## C4B63_95g37, Uncharacterized protein in Trypanosoma cruzi [A0A2V2UVY2]

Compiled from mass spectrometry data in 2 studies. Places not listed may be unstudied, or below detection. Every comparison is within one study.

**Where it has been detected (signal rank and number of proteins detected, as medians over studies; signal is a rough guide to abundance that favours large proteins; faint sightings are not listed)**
trypomastigotes; rank 1300 of 2300 (1 study)

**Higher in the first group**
metacyclic trypomastigotes vs epimastigotes [Trypanosoma cruzi Sylvio X10 metacyclic trypomastigotes purified from culture vs Trypanosoma cruzi Sylvio X10 epimastigotes from axenic culture]: 4.9× (n=4)
amastigotes vs epimastigotes [Trypanosoma cruzi Sylvio X10 amastigotes purified from infected H9-C2 cardiomyocyte cultures vs Trypanosoma cruzi Sylvio X10 epimastigotes from axenic culture]: 2.7× (n=4)
cell-derived trypomastigotes vs epimastigotes [Trypanosoma cruzi Sylvio X10 cell culture-derived trypomastigotes from infected H9-C2 cardiomyocyte cultures vs Trypanosoma cruzi Sylvio X10 epimastigotes from axenic culture]: 3× (n=4)